ZNF840P, Zinc finger protein 840 in Homo sapiens [A6NDX5]

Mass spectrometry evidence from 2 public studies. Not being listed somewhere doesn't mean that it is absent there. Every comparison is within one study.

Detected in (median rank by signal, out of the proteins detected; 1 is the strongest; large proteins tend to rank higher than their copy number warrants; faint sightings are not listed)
• oocytes  rank 95 of 1900 (1 study)
• 2-cell embryo  rank 550 of 6100 (1 study)
• germinal vesicle oocytes  rank 860 of 6000 (1 study)
• blastocyst  rank 1200 of 5800 (1 study)